**Small ribosomal subunit protein uS8 (Rps15a) in Mus musculus (entries 1 to 285 of 571)**

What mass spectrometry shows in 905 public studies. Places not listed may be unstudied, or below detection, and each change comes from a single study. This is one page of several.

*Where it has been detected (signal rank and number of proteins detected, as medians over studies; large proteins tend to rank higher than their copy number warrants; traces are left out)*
• Pfa1 cells | #42 of 4100 (1 study)
• neuroblastoma tumor | #90 of 8200 (2 studies, 79 to 100)
• MEF cells | #78 of 5100 (1 study)
• C2C12 cells | #92 of 6100 (2 studies, 42 to 140)
• cancer-associated fibroblasts | #89 of 5500 (1 study)
• pluripotent stem cells | #100 of 7000 (1 study)
• small cell lung cancer cells | #94 of 5700 (1 study)
• hematopoietic progenitor cells | #100 of 6600 (1 study)
• MIN6 cells | #98 of 5600 (2 studies, 77 to 120)
• Paneth cells | #94 of 4600 (1 study)
• Paneth cells (Mus musculus with Salmonella enterica) | #95 of 4600 (1 study)
• Hepa 1-6 cells | #110 of 6100 (2 studies, 89 to 140)
• cardiac outflow tract | #120 of 6200 (1 study)
• pancreas | #86 of 2700 (5 studies, 50 to 1100)
• cultured microglia | #140 of 7000 (1 study)
• γδT17 cells | #130 of 6100 (1 study)
• mini-oocytes | #140 of 6000 (1 study)
• spinal cord macrophages | #160 of 8400 (1 study)
• small intestine | #140 of 6000 (2 studies, 110 to 170)
• BV-2 cells | #140 of 6000 (5 studies, 120 to 180)
• large intestine | #160 of 7300 (1 study)
• somites | #170 of 7500 (1 study)
• leukemia stem cells | #160 of 6100 (2 studies, 110 to 200)
• CGR8 cells | #160 of 6000 (1 study)
• pancreatic cancer cells | #170 of 7100 (1 study)
• BMA3.1A7 cells | #150 of 5500 (1 study)
• anterior presomitic mesoderm | #180 of 7500 (1 study)
• cecal submucosal edema | #96 of 2100 (1 study)
• pancreatic cancer organoids | #150 of 5100 (1 study)
• IMG microglial cells | #190 of 7700 (2 studies, 180 to 190)
• posterior presomitic mesoderm | #180 of 7400 (1 study)
• CD8+ T cells | #170 of 6500 (15 studies, middle half 110 to 360)
• muscle stem cells | #160 of 5900 (2 studies, 100 to 230)
• 3T3-L1 adipocytes | #120 of 3000 (1 study)
• Neuro-2a cells | #160 of 5200 (4 studies, 140 to 200)
• peritoneal macrophages | #180 of 6800 (1 study)
• J774A.1 cells | #120 of 3200 (2 studies, 110 to 130)
• tenocytes | #170 of 6200 (1 study)
• embryonic fibroblasts | #160 of 4800 (26 studies, middle half 90 to 370)
• thymus | #200 of 7800 (3 studies)
• GT1-7 cells | #140 of 3700 (1 study)
• colon (Mus musculus with Citrobacter rodentium) | #160 of 4700 (1 study)
• neural stem cells | #150 of 4000 (3 studies, 100 to 680)
• retinal progenitor cells | #160 of 4700 (1 study)
• cytotoxic T cells | #190 of 6600 (5 studies, 160 to 420)
• bone marrow inflammatory monocytes | #200 of 6700 (1 study)
• jejunum | #180 of 5400 (3 studies, 110 to 200)
• paw skin | #200 of 6900 (2 studies, 180 to 220)
• stomach | #220 of 7700 (3 studies, 110 to 240)
• lung adenocarcinoma cells | #190 of 5500 (1 study)
• alveolar macrophages | #160 of 4000 (1 study)
• bone marrow | #130 of 2600 (5 studies, 83 to 240)
• Hoxb8 progenitor cells | #180 of 4800 (1 study)
• RAW264.7 cells | #160 of 3800 (6 studies, 130 to 470)
• pancreatic epithelial cells | #190 of 5400 (1 study)
• embryonic stem cells | #190 of 4900 (26 studies, middle half 80 to 280)
• forebrain excitatory neurons | #180 of 4700 (1 study)
• dorsal root ganglion | #240 of 7900 (3 studies, 160 to 1600)
• head | #210 of 5800 (1 study)
• AML12 cells | #180 of 4100 (3 studies, 98 to 240)
• activated splenocytes | #200 of 5000 (1 study)
• intestinal epithelial cells | #250 of 7300 (1 study)
• tail tendon | #150 of 2300 (1 study)
• Pfa1 embryonic fibroblasts | #130 of 1900 (1 study)
• immortalized bone marrow-derived macrophages | #200 of 4400 (5 studies, 30 to 570)
• activated B cells | #270 of 7800 (2 studies, 140 to 410)
• T-cell blasts | #200 of 4100 (1 study)
• Th2 cells | #260 of 7200 (2 studies, 260 to 270)
• LM3 cells | #240 of 5800 (1 study)
• blood progenitor cells | #290 of 8300 (1 study)
• Hoxb8-derived macrophages | #230 of 5100 (2 studies, 140 to 320)
• CLU177 cells | #210 of 4100 (1 study)
• Ba/F3 cells | #230 of 4900 (3 studies, 85 to 250)
• CT26 cells | #160 of 2100 (1 study)
• prostate | #190 of 3100 (2 studies, 170 to 200)
• spleen | #260 of 6100 (13 studies, middle half 160 to 700)
• gastruloids | #240 of 5000 (1 study)
• thoracic aorta | #310 of 7900 (1 study)
• hepatoma cells | #320 of 8600 (1 study)
• lung tumor-derived cells | #150 of 1800 (1 study)
• kidney medullary cells | #230 of 4200 (1 study)
• natural killer cells | #240 of 4600 (2 studies, 80 to 400)
• C2C12 myotubes | #220 of 3700 (4 studies, 13 to 430)
• microglia | #270 of 5600 (10 studies, middle half 210 to 580)
• primary neurons | #260 of 5000 (2 studies, 140 to 390)
• primary myoblasts | #260 of 5000 (2 studies, 200 to 320)
• embryo | #270 of 5400 (2 studies, 140 to 410)
• splenic red pulp macrophages | #300 of 6400 (1 study)
• kidney glomerulus | #360 of 8800 (1 study)
• NIH-3T3 cells | #240 of 4100 (10 studies, middle half 130 to 510)
• Y1 cells | #220 of 3400 (1 study)
• calvaria | #260 of 4600 (1 study)
• spermatogonia | #300 of 5900 (2 studies, 290 to 310)
• cortical neurons | #280 of 4900 (9 studies, middle half 200 to 340)
• neocortex | #280 of 5100 (1 study)
• pericytes | #280 of 5000 (1 study)
• hematopoietic stem cells | #280 of 4900 (2 studies, 260 to 300)
• granulosa cells | #230 of 3200 (1 study)
• skin | #210 of 2600 (4 studies, 92 to 430)
• AML cells | #310 of 5600 (1 study)
• ovary | #350 of 6900 (2 studies, 340 to 350)
• spermatocytes | #360 of 7000 (1 study)
• cortical projection neurons | #160 of 1400 (1 study)
• intestinal crypts | #270 of 3800 (2 studies, 120 to 410)
• mammary tumor cells | #230 of 2800 (2 studies, 97 to 370)
• gonadal adipose tissue | #350 of 6400 (1 study)
• gastric epithelial cells | #300 of 4400 (1 study)
• small intestine epithelium | #290 of 4200 (2 studies, 210 to 370)
• lacrimal gland | #170 of 1500 (1 study)
• marginal zone B cells | #310 of 4900 (1 study)
• splenic marginal zone B cells | #320 of 4900 (1 study)
• intestinal organoids | #310 of 4600 (3 studies, 79 to 460)
• preosteoclasts | #340 of 5600 (1 study)
• lineage-negative bone marrow cells | #290 of 4000 (1 study)
• immortalized macrophages | #270 of 3400 (2 studies, 160 to 380)
• activated CD4+ T cells | #310 of 4600 (2 studies, 180 to 440)
• macrophages | #340 of 5500 (2 studies, 270 to 410)
• adipose tissue | #380 of 6500 (1 study)
• pre-B cells | #260 of 3000 (2 studies, 150 to 360)
• ML-1 cells | #390 of 7000 (1 study)
• spinal cord neural stem cells | #340 of 5400 (1 study)
• lens | #260 of 3100 (2 studies, 230 to 290)
• CD4+ T cells | #370 of 6100 (9 studies, middle half 65 to 530)
• C2C12 myoblasts | #200 of 1700 (1 study)
• MPC3 cells | #240 of 2500 (1 study)
• blastocyst | #320 of 4200 (5 studies, 120 to 670)
• gonadal white adipocytes | #430 of 7600 (1 study)
• MutuDC cells | #390 of 6400 (1 study)
• activated T cells | #230 of 2300 (1 study)
• bone marrow monocytes | #320 of 4100 (1 study)
• bEnd.3 cells | #360 of 5300 (2 studies, 260 to 470)
• cortical thymic epithelial cells | #270 of 2900 (1 study)
• back skin | #310 of 3600 (1 study)
• iKras PDAC cells | #370 of 5100 (1 study)
• mIMCD-3 cells | #360 of 5100 (2 studies, 340 to 390)
• N9 microglia | #410 of 6300 (1 study)
• cortical cultures (Mus musculus with Human alphaherpesvirus 1) | #330 of 4100 (1 study)
• embryonic cerebral cortex | #420 of 6200 (2 studies, 350 to 490)
• cortical cultures | #280 of 2700 (2 studies, 240 to 320)
• forearm bone | #430 of 6400 (1 study)
• calvarial osteoblasts | #380 of 4800 (1 study)
• kidney tubules | #430 of 6100 (2 studies, 410 to 450)
• subcutaneous white adipose tissue | #430 of 6100 (3 studies, 360 to 840)
• glomerulus | #370 of 4200 (5 studies, 260 to 2000)
• naive CD8+ T cells | #400 of 4700 (2 studies, 380 to 410)
• neural progenitor cells | #280 of 2400 (3 studies, 54 to 360)
• pancreatic islets | #430 of 5500 (7 studies, 110 to 1900)
• glomeruli | #580 of 9700 (1 study)
• blood myeloid cells | #460 of 6000 (1 study)
• preCFU-E bone marrow progenitors | #400 of 4400 (1 study)
• osteoclasts | #350 of 3400 (1 study)
• pelvis | #470 of 6100 (1 study)
• liver-recruited macrophages | #420 of 4600 (1 study)
• colon | #360 of 3300 (12 studies, middle half 290 to 550)
• LSK hematopoietic stem and progenitor cells | #250 of 1500 (1 study)
• cardiac endothelial cells | #300 of 2100 (1 study)
• LLC cells | #470 of 5500 (1 study)
• bone marrow-derived dendritic cells | #340 of 2900 (2 studies, 180 to 510)
• spleen B cells | #490 of 5900 (2 studies, 470 to 520)
• testis | #490 of 5900 (7 studies, 200 to 810)
• bone marrow pro/pre-B cells | #420 of 4200 (1 study)
• bone marrow neutrophils | #400 of 3700 (4 studies, 150 to 1100)
• fibroblasts | #540 of 6400 (2 studies, 510 to 580)
• peritoneal exudate cells | #470 of 4700 (1 study)
• naive CD4+ T cells | #410 of 3500 (4 studies, 370 to 530)
• bone marrow-derived macrophages (Mus musculus with Mycobacterium avium) | #320 of 2100 (1 study)
• Th17 cells | #470 of 4600 (2 studies, 130 to 810)
• hippocampal neurons | #600 of 7300 (2 studies, 330 to 860)
• fetal liver HSPCs | #430 of 3800 (1 study)
• bone marrow-derived macrophages | #420 of 3600 (13 studies, middle half 310 to 500)
• proximal colon | #550 of 5900 (1 study)
• distal colon | #550 of 6000 (1 study)
• embryo head | #620 of 7400 (1 study)
• cornea | #230 of 1000 (2 studies, 180 to 280)
• brainstem | #510 of 5000 (2 studies, 240 to 780)
• lymph node T cells | #610 of 7000 (1 study)
• left atrium | #530 of 5300 (2 studies, 410 to 640)
• EpH4 cells | #310 of 1800 (1 study)
• blood basophils | #450 of 3700 (1 study)
• forepaw | #440 of 3500 (1 study)
• right atrium | #560 of 5500 (2 studies, 440 to 680)
• round spermatids | #590 of 6100 (2 studies, 530 to 660)
• saliva | #400 of 2700 (1 study)
• Hoxb8-derived neutrophils | #480 of 3900 (1 study)
• aorta | #460 of 3600 (5 studies, 440 to 1100)
• B16-F10 cells | #660 of 7400 (1 study)
• femur | #470 of 3700 (2 studies, 380 to 560)
• skin fibroblasts | #570 of 5400 (1 study)
• liver | #520 of 4500 (95 studies, middle half 350 to 720)
• colon epithelial cells | #540 of 4700 (5 studies, 260 to 1300)
• NSC-34 cells | #630 of 6300 (1 study)
• lymph node fibroblastic reticular cells | #420 of 2800 (1 study)
• submandibular gland | #500 of 3900 (1 study)
• intestine | #620 of 6000 (4 studies, 220 to 800)
• B16 cells | #600 of 5600 (1 study)
• induced regulatory T cells | #500 of 3800 (1 study)
• lung | #600 of 5400 (20 studies, middle half 270 to 990)
• ileum | #320 of 1600 (3 studies, 310 to 450)
• superior mesenteric artery | #410 of 2400 (1 study)
• monocytic MDSCs | #360 of 1900 (1 study)
• Hoxb8-FL cells | #430 of 2600 (1 study)
• dentate gyrus granule cell layer | #510 of 3700 (1 study)
• bone marrow-derived dendritic cells (Mus musculus with Murine coronavirus) | #430 of 2600 (1 study)
• periodontal ligament | #190 of 500 (1 study)
• tibialis anterior muscle | #380 of 2000 (3 studies, 240 to 420)
• splenic CD4+ T cells | #360 of 1700 (1 study)
• reprogrammed hepatocytes | #540 of 3800 (1 study)
• germinal vesicle oocytes | #540 of 3800 (2 studies, 390 to 700)
• lung endothelial cells | #270 of 900 (1 study)
• hippocampal CA pyramidal cell layer | #550 of 3800 (1 study)
• E0771 cells | #700 of 6000 (1 study)
• ileum (Mus musculus with Schistosoma mansoni) | #300 of 1100 (1 study)
• primary hepatocytes | #650 of 4900 (2 studies, 310 to 980)
• preMegE bone marrow progenitors | #600 of 4200 (1 study)
• back skin dermis | #400 of 1900 (1 study)
• gastrocnemius muscle | #510 of 3100 (6 studies, 380 to 1100)
• skeletal muscle | #540 of 3200 (16 studies, middle half 400 to 840)
• NCU10K cells | #570 of 3600 (1 study)
• embryonic heart ventricle | #210 of 500 (1 study)
• T cells | #680 of 5100 (4 studies, 130 to 1100)
• morula | #470 of 2400 (4 studies, 160 to 980)
• metaphase II oocytes | #390 of 1600 (1 study)
• suprachiasmatic nucleus | #380 of 1500 (1 study)
• brown adipose tissue | #650 of 4500 (10 studies, middle half 500 to 940)
• colonic mucus | #380 of 1500 (1 study)
• peritoneal mast cells | #670 of 4700 (1 study)
• RIL-175 cells | #430 of 1900 (1 study)
• neural retina | #780 of 6200 (2 studies, 360 to 1200)
• intestinal villus | #320 of 1000 (1 study)
• soleus muscle | #650 of 4200 (7 studies, 590 to 1600)
• hippocampal slice culture | #420 of 1800 (1 study)
• 1-cell embryo | #390 of 1500 (1 study)
• kidney (Mus musculus with Mouse kidney parvovirus) | #460 of 2100 (1 study)
• left ventricle | #700 of 4700 (6 studies, 540 to 980)
• cerebral microvessels | #490 of 2300 (1 study)
• prefrontal cortex | #770 of 5600 (4 studies, 660 to 1700)
• tendon | #490 of 2300 (3 studies, 110 to 940)
• J774A.1 cells (Mus musculus with Mycobacterium smegmatis) | #220 of 430 (1 study)
• kidney | #720 of 4800 (28 studies, middle half 420 to 890)
• alveolar type 2 cells | #640 of 3700 (1 study)
• lung tumor | #740 of 5000 (2 studies, 620 to 870)
• ear dermis | #470 of 2000 (1 study)
• cecum | #690 of 4200 (1 study)
• right ventricle | #740 of 4800 (4 studies, 700 to 1300)
• muscle satellite cells | #570 of 2700 (1 study)
• quadriceps muscle | #610 of 3100 (3 studies, 600 to 640)
• nucleus pulposus | #720 of 4300 (1 study)
• trachea | #400 of 1300 (1 study)
• lung fibroblasts | #930 of 7100 (1 study)
• oocytes and preimplantation embryos | #570 of 2600 (1 study)
• frontal cortex | #730 of 4200 (3 studies, 520 to 1900)
• cortical GFP-negative cells | #710 of 3900 (2 studies, 480 to 940)
• extensor digitorum longus muscle | #650 of 3400 (2 studies, 620 to 690)
• retina | #750 of 4400 (13 studies, middle half 540 to 1000)
• cornea (Mus musculus with Homo sapiens) | #320 of 830 (1 study)
• subcutaneous adipose tissue | #900 of 6200 (2 studies, 710 to 1100)
• sciatic nerve | #930 of 6400 (5 studies, 510 to 1400)
• brain endothelial cells | #700 of 3700 (6 studies, 290 to 1100)
• heart endothelial cells | #330 of 820 (1 study)
• B cells | #900 of 6000 (3 studies, 640 to 1100)
• midbrain | #830 of 5100 (1 study)
• TtT/GF cells | #520 of 2000 (1 study)
• hepatocellular carcinoma tumor | #390 of 1100 (1 study)
• skeletal muscle endothelial cells | #340 of 810 (1 study)
• astrocytes | #980 of 6800 (2 studies, 710 to 1200)
• heart | #740 of 3800 (32 studies, middle half 620 to 930)
• colon crypt stem cells | #480 of 1600 (1 study)
• lens fiber cells | #580 of 2300 (1 study)
• type II pneumocytes | #480 of 1600 (1 study)
• cerebellum | #810 of 4500 (10 studies, middle half 400 to 1200)
• mesangial cells | #720 of 3500 (1 study)
• sublingual gland | #760 of 3900 (1 study)
• 2-cell embryo | #470 of 1500 (1 study)
• cortical astrocytes | #760 of 3900 (2 studies, 530 to 980)
• MC3T3 cells | #270 of 480 (1 study)
• colon absorptive progenitor cells | #500 of 1600 (1 study)
• spinal cord stem cell cultures | #870 of 4900 (1 study)
• epididymal white adipose tissue | #870 of 4800 (5 studies, 120 to 1800)
• bone marrow stromal cells | #360 of 800 (1 study)
• reticulocytes | #570 of 2000 (1 study)
• MH22a cells | #1000 of 6300 (1 study)
• full-grown oocytes | #780 of 3800 (2 studies, 420 to 1100)
• flexor digitorum brevis muscle | #520 of 1700 (1 study)
• lung neutrophils | #810 of 4000 (2 studies, 300 to 1300)
• colon tuft cells | #370 of 830 (1 study)